**Pyruvate dehydrogenase E1 component subunit alpha (Pdha1l1) in Rattus norvegicus**

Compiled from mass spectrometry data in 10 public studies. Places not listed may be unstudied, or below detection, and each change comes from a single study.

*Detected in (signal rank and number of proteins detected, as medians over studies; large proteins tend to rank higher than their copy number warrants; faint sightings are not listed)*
- left ventricle  no. 52 of 5400 (1 study)
- right ventricle  no. 61 of 5300 (1 study)
- right atrium  no. 86 of 5700 (1 study)
- left atrium  no. 90 of 5600 (1 study)
- kidney tubules  no. 110 of 5900 (1 study)
- glomerulus  no. 150 of 6200 (1 study)
- Sertoli cells  no. 450 of 4400 (1 study)
- R28 cells  no. 460 of 4200 (1 study)
- thymus  no. 620 of 3800 (1 study)
- primary hepatocytes  no. 620 of 2200 (1 study)
- spermatocytes  no. 2100 of 4300 (1 study)
- spermatids  no. 2500 of 4200 (1 study)
- cardiomyocytes  no. 3400 of 5500 (1 study)

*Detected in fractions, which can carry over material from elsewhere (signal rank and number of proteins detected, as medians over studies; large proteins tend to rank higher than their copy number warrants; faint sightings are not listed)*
- hippocampus, synaptoneurosomes  no. 190 of 3800 (1 study)

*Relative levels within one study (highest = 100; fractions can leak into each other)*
- left ventricle 100, right ventricle 84, right atrium 45, left atrium 43

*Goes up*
- angiotumoroids of primary rat breast tumor cells co-cultured with adipose-derived microvascular fragments in low-attachment culture vs spheroids of primary rat breast tumor cells grown in low-attachment culture | angiotumoroid (tumor cells plus microvascular fragments) vs tumor cell spheroid | 1.7x (n=4)
- membrane-enriched fraction of rat L6 myoblast cell line differentiated into myotubes | 3 days of differentiation vs undifferentiated myoblasts | 1.7x (n=3)
- membrane-enriched fraction of rat L6 myoblast cell line differentiated into myotubes | 7-day myotubes vs undifferentiated myoblasts | 2.4x (n=3)

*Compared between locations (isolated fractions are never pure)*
- Rattus norvegicus | tubules vs glomeruli, after ex vivo perifusion | 1.7x higher (n=3)
- heart tissue of rats | left atrium vs left ventricle | 2.3x lower (n=3)
- heart tissue of rats | right atrium vs right ventricle | 1.9x lower (n=3)